Histidine triad nucleotide binding protein 1 (HINT1), Chlorocebus sabaeus

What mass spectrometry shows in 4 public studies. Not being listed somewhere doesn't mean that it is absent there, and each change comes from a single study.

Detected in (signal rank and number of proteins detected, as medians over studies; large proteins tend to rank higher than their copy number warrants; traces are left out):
• Vero E6 cells | no. 67 of 5100 (2 studies, 32 to 100)
• Vero E6 cells (Chlorocebus sabaeus with Severe acute respiratory syndrome coronavirus 2) | no. 140 of 4400 (3 studies, 96 to 490)
• COS-7 cells | no. 820 of 7900 (1 study)